Title: fructose-bisphosphatase (Tc00.1047053506619.10) in Trypanosoma cruzi [Q4DE25]

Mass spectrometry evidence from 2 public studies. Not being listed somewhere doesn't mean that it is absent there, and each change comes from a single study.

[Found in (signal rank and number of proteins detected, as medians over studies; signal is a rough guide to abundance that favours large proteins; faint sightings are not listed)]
amastigotes  no. 1200 of 4700 (1 study)
trypomastigotes  no. 1300 of 3400 (1 study)
cultured cells  no. 1200 of 1900 (1 study)
epimastigotes  no. 3200 of 7500 (1 study)